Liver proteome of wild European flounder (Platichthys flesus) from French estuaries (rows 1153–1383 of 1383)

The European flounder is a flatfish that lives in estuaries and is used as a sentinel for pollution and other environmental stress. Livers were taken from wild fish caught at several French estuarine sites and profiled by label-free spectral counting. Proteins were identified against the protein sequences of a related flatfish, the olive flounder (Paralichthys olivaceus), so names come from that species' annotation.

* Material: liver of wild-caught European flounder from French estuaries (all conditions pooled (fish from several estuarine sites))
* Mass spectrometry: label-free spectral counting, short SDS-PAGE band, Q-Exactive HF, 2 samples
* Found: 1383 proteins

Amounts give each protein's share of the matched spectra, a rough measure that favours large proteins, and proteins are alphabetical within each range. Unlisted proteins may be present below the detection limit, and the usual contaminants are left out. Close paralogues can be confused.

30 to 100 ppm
* perilipin-3-like, partial (XP_019933588.1)
* programmed cell death 6-interacting protein-like, partial (XP_019933606.1)
* ATP-binding cassette sub-family E member 1-like (XP_019933612.1)
* ubiquitin-fold modifier-conjugating enzyme 1 (XP_019933773.1)
* 2'-deoxynucleoside 5'-phosphate N-hydrolase 1, partial (XP_019933935.1)
* nucleotide exchange factor SIL1 isoform X1 (XP_019934026.1)
* eukaryotic translation initiation factor 4 gamma 2-like (XP_019934158.1)
* isocitrate dehydrogenase (XP_019934227.1)
* methionine aminopeptidase 2-like (XP_019934345.1)
* protein MON2 homolog isoform X1 (XP_019934519.1)
* tight junction protein ZO-1-like isoform X1 (XP_019934537.1)
* chitinase domain-containing protein 1 (XP_019934561.1)
* early endosome antigen 1 isoform X1 (XP_019934598.1)
* mitochondrial glutamate carrier 1-like (XP_019934862.1)
* selenide, water dikinase 1 (XP_019934878.1)
* F-actin-capping protein subunit alpha-2 (XP_019934932.1)
* choline/ethanolamine kinase (XP_019935090.1)
* BTB/POZ domain-containing protein KCTD12-like (XP_019935176.1)
* 7-dehydrocholesterol reductase (XP_019935179.1)
* monocarboxylate transporter 8-like (XP_019935535.1)
* cytochrome b-c1 complex subunit Rieske, mitochondrial-like (XP_019935546.1)
* pyruvate kinase PKM-like isoform X1 (XP_019935569.1)
* saccharopine dehydrogenase-like oxidoreductase (XP_019935671.1)
* protein phosphatase 1G isoform X1 (XP_019935716.1)
* tropomodulin-2-like (XP_019935732.1)
* ras-related protein Rab-41 isoform X1 (XP_019935996.1)
* 60S ribosomal protein L36 (XP_019936100.1)
* clathrin interactor 1 (XP_019936109.1)
* ras-related protein Rab-11B-like (XP_019936242.1)
* ras-related protein Rab-8A (XP_019936428.1)
* guanine nucleotide-binding protein subunit beta-4 (XP_019936568.1)
* guanine nucleotide-binding protein G(q) subunit alpha isoform X1 (XP_019936573.1)
* heterogeneous nuclear ribonucleoprotein H isoform X1 (XP_019936623.1)
* UDP-N-acetylhexosamine pyrophosphorylase isoform X1 (XP_019936956.1)
* ras-specific guanine nucleotide-releasing factor 2-like isoform X1 (XP_019937178.1)
* Golgi phosphoprotein 3-like (XP_019937527.1)
* complement component C9 (XP_019937550.1)
* serine/arginine-rich splicing factor 9-like (XP_019937739.1)
* 5'-AMP-activated protein kinase catalytic subunit alpha-1 (XP_019938010.1)
* lipase maturation factor 1, partial (XP_019938300.1)
* clathrin light chain B isoform X1 (XP_019938368.1)
* UPF0505 protein C16orf62 homolog isoform X1 (XP_019938561.1)
* protein transport protein Sec31A-like (XP_019938840.1)
* annexin A4-like (XP_019938850.1)
* NADPH:adrenodoxin oxidoreductase, mitochondrial (XP_019939131.1)
* protein O-GlcNAcase-like isoform X1 (XP_019939226.1)
* epsin-3-like isoform X1 (XP_019939319.1)
* gamma-adducin-like isoform X1 (XP_019939691.1)
* elongation factor 1-alpha, somatic form-like (XP_019939818.1)
* AP-1 complex subunit mu-2 (XP_019939887.1)
* heme oxygenase-like (XP_019940005.1)
* fibrinogen-like protein 1-like protein (XP_019940140.1)
* probable histone deacetylase 1-B (XP_019940487.1)
* vesicular integral-membrane protein VIP36 (XP_019940516.1)
* exocyst complex component 5 (XP_019940604.1)
* glutamine--fructose-6-phosphate aminotransferase [isomerizing] 2 (XP_019940911.1)
* serine/arginine-rich splicing factor 1 (XP_019941208.1)
* ruvB-like 2 isoform X1 (XP_019941244.1)
* ribosomal protein S6 kinase alpha-6 isoform X1 (XP_019941255.1)
* creatine kinase M-type (XP_019941260.1)
* rho GTPase-activating protein 35-like (XP_019941273.1)
* moesin isoform X1 (XP_019941451.1)
* AP-1 complex subunit beta-1 (XP_019941467.1)
* glutathione reductase, mitochondrial isoform X1 (XP_019941573.1)
* F-box only protein 50 isoform X1 (XP_019941812.1)
* host cell factor 1 isoform X1 (XP_019942194.1)
* ruvB-like 1 (XP_019942366.1)
* DNA topoisomerase 1 (XP_019942432.1)
* mitogen-activated protein kinase 14A (XP_019942433.1)
* catechol O-methyltransferase (XP_019942577.1)
* phospholipid-transporting ATPase IB-like (XP_019942846.1)
* proteasome activator complex subunit 1 (XP_019942898.1)
* copine-3-like isoform X1 (XP_019943008.1)
* dnaJ homolog subfamily C member 13 (XP_019943069.1)
* protein disulfide-isomerase TMX3 (XP_019943162.1)
* poly(U)-binding-splicing factor PUF60 isoform X1 (XP_019943192.1)
* 2-oxoglutarate dehydrogenase-like, mitochondrial (XP_019943439.1)
* isoaspartyl peptidase/L-asparaginase (XP_019943592.1)
* LOW QUALITY PROTEIN: cleft lip and palate transmembrane protein 1 (XP_019943647.1)
* importin subunit alpha-3 (XP_019943773.1)
* ribosome maturation protein SBDS (XP_019943961.1)
* elongation factor G, mitochondrial (XP_019944034.1)
* succinate dehydrogenase [ubiquinone] iron-sulfur subunit, mitochondrial (XP_019944291.1)
* cytochrome c oxidase subunit 4 isoform 2, mitochondrial-like (XP_019944346.1)
* E3 ubiquitin-protein ligase UBR4 (XP_019944389.1)
* dolichol-phosphate mannosyltransferase subunit 1 (XP_019944769.1)
* structural maintenance of chromosomes protein 1A (XP_019944806.1)
* leucine-rich PPR motif-containing protein, mitochondrial (XP_019945002.1)
* interferon-induced helicase C domain-containing protein 1 (XP_019945214.1)
* uridine 5'-monophosphate synthase (XP_019945279.1)
* lupus La protein (XP_019945492.1)
* glycogen synthase kinase-3 beta isoform X1 (XP_019945552.1)
* 1-acyl-sn-glycerol-3-phosphate acyltransferase gamma-like (XP_019945577.1)
* splicing factor 3A subunit 3 (XP_019945875.1)
* 3-hydroxyisobutyrate dehydrogenase, mitochondrial-like (XP_019946226.1)
* histone-binding protein RBBP4 (XP_019946343.1)
* beta-1-syntrophin (XP_019946700.1)
* polyadenylate-binding protein 1-like (XP_019946869.1)
* 40S ribosomal protein S29 (XP_019947468.1)
* golgin subfamily B member 1-like (XP_019947747.1)
* aldose reductase-like (XP_019947963.1)
* solute carrier organic anion transporter family member 1C1-like (XP_019948060.1)
* farnesyl pyrophosphate synthase isoform X1 (XP_019948081.1)
* ankyrin-3-like isoform X1 (XP_019948326.1)
* protein argonaute-3 isoform X1 (XP_019948422.1)
* nectin-2 isoform X1 (XP_019948581.1)
* protein ABHD16A isoform X1 (XP_019948584.1)
* angiotensinogen-like (XP_019948691.1)
* metaxin-2 (XP_019948779.1)
* probable cytosolic iron-sulfur protein assembly protein CIAO1 (XP_019949318.1)
* nucleolysin TIA-1-like (XP_019949446.1)
* GTPase-activating protein and VPS9 domain-containing protein 1 (XP_019949456.1)
* insulin-degrading enzyme isoform X1 (XP_019949548.1)
* glycylpeptide N-tetradecanoyltransferase 1 (XP_019949861.1)
* pre-mRNA-splicing factor SYF1 isoform X1 (XP_019949919.1)
* myosin-11-like (XP_019949958.1)
* tubulin-specific chaperone D isoform X1 (XP_019950058.1)
* signal transducer and activator of transcription 5B-like (XP_019950071.1)
* branched-chain-amino-acid aminotransferase, cytosolic-like isoform X2 (XP_019950102.1)
* dedicator of cytokinesis protein 7-like isoform X1 (XP_019950139.1)
* long-chain-fatty-acid--CoA ligase 3 (XP_019950392.1)
* unconventional myosin-Ic isoform X1 (XP_019950575.1)
* mitochondrial intermediate peptidase (XP_019950764.1)
* DENN domain-containing protein 4C isoform X1 (XP_019951063.1)
* very long-chain specific acyl-CoA dehydrogenase, mitochondrial (XP_019951247.1)
* acidic mammalian chitinase-like (XP_019951683.1)
* heterochromatin protein 1-binding protein 3 isoform X1 (XP_019952219.1)
* serine/threonine-protein phosphatase 4 regulatory subunit 1 (XP_019952221.1)
* stromal cell-derived factor 2-like (XP_019952721.1)
* superoxide dismutase (XP_019952982.1)
* translation initiation factor eIF-2B subunit beta (XP_019953064.1)
* solute carrier family 22 member 16 (XP_019953282.1)
* ELAV-like protein 1 isoform X1 (XP_019953635.1)
* nardilysin isoform X1 (XP_019953662.1)
* polypyrimidine tract-binding protein 1-like (XP_019953695.1)
* protein ABHD12B (XP_019953733.1)
* plasma alpha-L-fucosidase (XP_019953758.1)
* ubiquitin-60S ribosomal protein L40 (XP_019954004.1)
* influenza virus NS1A-binding protein (XP_019954023.1)
* diphosphomevalonate decarboxylase (XP_019954236.1)
* hexokinase-1 (XP_019954385.1)
* retinal dehydrogenase 2 (XP_019954467.1)
* methylcrotonoyl-CoA carboxylase beta chain, mitochondrial (XP_019954536.1)
* long-chain-fatty-acid--CoA ligase ACSBG2-like (XP_019954612.1)
* NADH dehydrogenase [ubiquinone] iron-sulfur protein 4, mitochondrial (XP_019954680.1)
* 3-ketoacyl-CoA thiolase, mitochondrial (XP_019954722.1)
* proliferating cell nuclear antigen (XP_019954909.1)
* glycerol kinase-like isoform X1 (XP_019955257.1)
* mitochondrial-processing peptidase subunit beta (XP_019955431.1)
* probable tRNA N6-adenosine threonylcarbamoyltransferase (XP_019955473.1)
* sodium-coupled neutral amino acid transporter 4 (XP_019955525.1)
* MOB kinase activator 1A (XP_019956566.1)
* peroxisomal membrane protein 2 (XP_019956571.1)
* prominin-1 isoform X1 (XP_019956694.1)
* mannosyl-oligosaccharide glucosidase (XP_019956877.1)
* proteasome subunit beta type-5-like (XP_019956940.1)
* transmembrane protein 43 (XP_019956991.1)
* L-lactate dehydrogenase A chain (XP_019957754.1)
* cytochrome P450 2B4-like isoform X1 (XP_019957767.1)
* kynureninase (XP_019957823.1)
* niban-like protein 1 (XP_019957952.1)
* ubiquitin carboxyl-terminal hydrolase isozyme L5 (XP_019958092.1)
* desmoplakin-like isoform X1 (XP_019958126.1)
* exocyst complex component 2 (XP_019958157.1)
* junction plakoglobin-like (XP_019958503.1)
* rho GDP-dissociation inhibitor 1 (XP_019958577.1)
* THO complex subunit 4 (XP_019958585.1)
* eukaryotic translation initiation factor 4 gamma 1-like isoform X1 (XP_019959157.1)
* protein NLRC3-like isoform X1 (XP_019959411.1)
* vacuolar protein sorting-associated protein 4B isoform X1 (XP_019959462.1)
* complement C3-like (XP_019959614.1)
* gelsolin isoform X1 (XP_019959784.1)
* adenylyl cyclase-associated protein 1-like (XP_019960091.1)
* histone deacetylase complex subunit SAP18 (XP_019960172.1)
* splicing factor, proline- and glutamine-rich-like isoform X1 (XP_019960200.1)
* phosphatidylcholine-sterol acyltransferase (XP_019960443.1)
* NADH dehydrogenase [ubiquinone] 1 alpha subcomplex subunit 10, mitochondrial (XP_019960605.1)
* nucleolar GTP-binding protein 1 (XP_019960759.1)
* ATP-binding cassette sub-family F member 1 (XP_019960801.1)
* ferrochelatase, mitochondrial (XP_019960916.1)
* phospholipase B-like 1 (XP_019960958.1)
* splicing factor 3A subunit 1 (XP_019960998.1)
* acyl-CoA synthetase short-chain family member 3, mitochondrial isoform X1 (XP_019961022.1)
* 5-phosphohydroxy-L-lysine phospho-lyase isoform X1 (XP_019961286.1)
* myosin-10-like (XP_019961406.1)
* carnitine O-acetyltransferase-like isoform X1 (XP_019961883.1)
* hexokinase-1-like (XP_019961973.1)
* ATP-dependent Clp protease proteolytic subunit, mitochondrial (XP_019962113.1)
* vesicle-associated membrane protein-associated protein A (XP_019962511.1)
* serine/arginine-rich splicing factor 5-like (XP_019962520.1)
* plasminogen-like, partial (XP_019962968.1)
* ubiquitin carboxyl-terminal hydrolase 14 (XP_019963053.1)
* FACT complex subunit SPT16 (XP_019963107.1)
* protein flightless-1 homolog (XP_019963171.1)
* coronin-7-like (XP_019963215.1)
* UDP-glucose 4-epimerase isoform X1 (XP_019963492.1)
* lamin, partial (XP_019963552.1)
* lethal(2) giant larvae protein homolog 1, partial (XP_019964144.1)
* eukaryotic translation initiation factor 6 (XP_019964420.1)
* proteasome activator complex subunit 3 (XP_019964883.1)
* fructose-bisphosphate aldolase A (XP_019964926.1)
* sec1 family domain-containing protein 1 (XP_019964945.1)
* ras-related protein Rab-8A-like (XP_019965083.1)
* proteasome activator complex subunit 2 (XP_019965251.1)
* glucosamine-6-phosphate isomerase 1 (XP_019965274.1)
* 3-keto-steroid reductase-like (XP_019965279.1)
* histone H1-like (XP_019965661.1)
* spectrin beta chain, non-erythrocytic 1-like, partial (XP_019965826.1)
* ribose-5-phosphate isomerase, partial (XP_019965924.1)
* LOW QUALITY PROTEIN: aspartoacylase (XP_019966004.1)
* collagen alpha-2(VI) chain isoform X1 (XP_019966041.1)
* kinesin-1 heavy chain (XP_019966124.1)
* rab GDP dissociation inhibitor alpha (XP_019966211.1)
* vesicle-fusing ATPase-like, partial (XP_019966401.1)
* plasminogen, partial (XP_019967007.1)
* enoyl-CoA hydratase domain-containing protein 3, mitochondrial (XP_019967256.1)
* periodic tryptophan protein 2 homolog (XP_019967509.1)
* TCDD-inducible poly (XP_019967647.1)
* canalicular multispecific organic anion transporter 1-like, partial (XP_019967817.1)
* calcyclin-binding protein (XP_019968000.1)
* HEAT repeat-containing protein 1-like, partial (XP_019968146.1)
* spectrin beta chain, non-erythrocytic 1-like, partial (XP_019968577.1)
* peptidyl-prolyl cis-trans isomerase FKBP1A-like (XP_019968674.1)
* protein SET-like, partial (XP_019968775.1)
* ezrin-like (XP_019968794.1)
* xanthine dehydrogenase/oxidase-like, partial (XP_019968908.1)
* filamin-B-like, partial (XP_019968923.1)
* ras-related protein Rab-18-B-like (XP_019968967.1)
* peroxiredoxin-1 (XP_019968978.1)
* CAD protein-like (XP_019969096.1)
* hydroxymethylglutaryl-CoA synthase, cytoplasmic-like (XP_019969438.1)